# Rattus norvegicus Eef1akmt2 – EEF1A lysine methyltransferase 2 [D4A7N2]

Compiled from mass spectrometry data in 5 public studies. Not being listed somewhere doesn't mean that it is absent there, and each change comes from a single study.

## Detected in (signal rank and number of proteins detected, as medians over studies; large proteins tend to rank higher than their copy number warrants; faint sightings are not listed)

PC12 cells	no. 2000 of 3900 (1 study)
INS-1E cells	no. 3800 of 10000 (1 study)
spinal cord	no. 3500 of 6700 (2 studies, 3000 to 3900)
neurointermediate lobe of pituitary	no. 4700 of 7000 (1 study)

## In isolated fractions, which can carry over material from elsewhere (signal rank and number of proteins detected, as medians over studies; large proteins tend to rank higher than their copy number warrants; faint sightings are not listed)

INS-1E cells, cytoplasm	no. 1800 of 6800 (1 study)

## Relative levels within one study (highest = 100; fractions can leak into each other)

fractions of INS-1E cells: cytoplasm 100, whole 29, membranes 1

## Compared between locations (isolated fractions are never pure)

Rattus norvegicus INS-1E cells | cytoplasm vs total lysate | 2.4x higher (n=3)
Rattus norvegicus INS-1E cells | membrane fraction vs total lysate | 41x lower (n=3)
Rattus norvegicus INS-1E cells | nucleus vs total lysate | quantified only in total (n=3)